VPS28 Vacuolar protein sorting-associated protein 28 homolog, Sus scrofa

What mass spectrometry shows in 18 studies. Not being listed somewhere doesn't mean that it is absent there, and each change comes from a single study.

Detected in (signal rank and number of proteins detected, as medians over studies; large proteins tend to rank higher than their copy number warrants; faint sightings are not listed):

- granulosa cells; no. 1500 of 4300 (1 study)
- pancreas; no. 2600 of 6900 (1 study)
- proximal colon; no. 1900 of 3500 (1 study)
- heart left ventricle; no. 2000 of 3500 (1 study)
- pancreatic ductal organoids; no. 3100 of 8300 (1 study)
- anterior pituitary cells; no. 2900 of 6400 (1 study)
- peripheral blood mononuclear cells; no. 2000 of 2800 (1 study)
- longissimus dorsi muscle; no. 2600 of 5100 (1 study)
- cecum; no. 2200 of 3500 (1 study)
- lung; no. 2500 of 4600 (1 study)
- endometrium; no. 2700 of 5100 (1 study)
- lung lower lobe; no. 2200 of 3200 (1 study)
- liver; no. 3000 of 5600 (1 study)
- cerebral cortex; no. 3000 of 4600 (1 study)
- left atrium; no. 3200 of 5200 (1 study)
- left ventricle; no. 3200 of 5000 (1 study)
- lung; no. 3500 of 6100 (1 study)
- right ventricle; no. 3300 of 5000 (1 study)
- right atrium; no. 3500 of 5200 (1 study)
- caudate nucleus; no. 3500 of 5100 (1 study)

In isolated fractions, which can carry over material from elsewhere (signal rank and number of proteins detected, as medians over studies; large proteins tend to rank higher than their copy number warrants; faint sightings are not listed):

- seminal plasma, extracellular vesicles; no. 330 of 1200 (3 studies, 240 to 340)